Title: Arabidopsis thaliana KTI12 (Protein KTI12 homolog)

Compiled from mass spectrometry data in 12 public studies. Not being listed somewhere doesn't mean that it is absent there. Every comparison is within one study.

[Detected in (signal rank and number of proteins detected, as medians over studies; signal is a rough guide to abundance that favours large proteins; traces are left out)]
- root — no. 2900 of 7600 (3 studies, 2200 to 3800)
- seedling — no. 2800 of 5100 (4 studies, 2800 to 3300)
- seed — no. 3700 of 7800 (1 study)
- whole plant — no. 5400 of 8400 (2 studies, 4300 to 6600)

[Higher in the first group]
- imbibed (48 h) vs after-ripened seeds, monosomal fraction [seeds of Arabidopsis thaliana accession Col-0]: 2.8x (n=3)
- imbibed (48 h) vs freshly harvested seeds, polysomal fraction [seeds of Arabidopsis thaliana accession Col-0]: 3.9x (n=3)
- imbibed (48 h) vs after-ripened seeds, monosomal fraction [seeds of Arabidopsis thaliana accession Cvi-0]: 2.9x (n=3)
- 72 h white light vs 0 h (etiolated) [whole seedlings of Arabidopsis thaliana Col-0 grown 3 days in the dark]: 1.8x (n=3)
- proUBQ10::sfGFP-MfnG (OMY-producing) vs wild type [shoots of 14-day-old Arabidopsis thaliana seedlings grown on MS Gelzan plates]: 1.5x (n=3)

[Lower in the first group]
- Cvi-0 vs Col-0, imbibed seeds, monosomal fraction [seeds of Arabidopsis thaliana accession Cvi-0 vs seeds of Arabidopsis thaliana accession Col-0]: 2.1x (n=3)
- Cvi-0 vs Col-0, imbibed seeds, polysomal fraction [seeds of Arabidopsis thaliana accession Cvi-0 vs seeds of Arabidopsis thaliana accession Col-0]: 2.2x (n=3)
- light-grown vs dark-grown [Arabidopsis thaliana cell suspension cultures]: 1.6x (n=4)
- carbon starvation vs control with carbon [Arabidopsis thaliana Col-0 plants]: 2.1x (n=4)
- nitrogen starvation vs control with nitrogen, in atg7 knockout [Arabidopsis thaliana plants]: 1.5x (n=4)